Toxoplasma gondii TGGT1_212300 (Transmembrane protein)

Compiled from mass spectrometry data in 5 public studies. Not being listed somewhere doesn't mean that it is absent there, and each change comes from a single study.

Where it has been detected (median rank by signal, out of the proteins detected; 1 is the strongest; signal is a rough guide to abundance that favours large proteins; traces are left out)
tachyzoites — no. 600 of 4800 (2 studies, 560 to 640)
cultured cells — no. 460 of 2600 (1 study)

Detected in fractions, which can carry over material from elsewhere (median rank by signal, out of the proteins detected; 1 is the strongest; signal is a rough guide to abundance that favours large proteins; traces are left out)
tachyzoites, cytoskeleton — no. 61 of 980 (1 study)

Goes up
Toxoplasma gondii GT1 tachyzoites purified from infected human foreskin fibroblast cultures | iron depletion (deferoxamine) vs control | 2× (n=3)
Toxoplasma gondii tachyzoites (RH dKU80 background) complemented with TgPRO, grown in human fibroblasts and isolated | 1% oxygen vs 21% oxygen, in parasites with RNA-binding-deficient TgPRO mutant | 1.4× (n=3)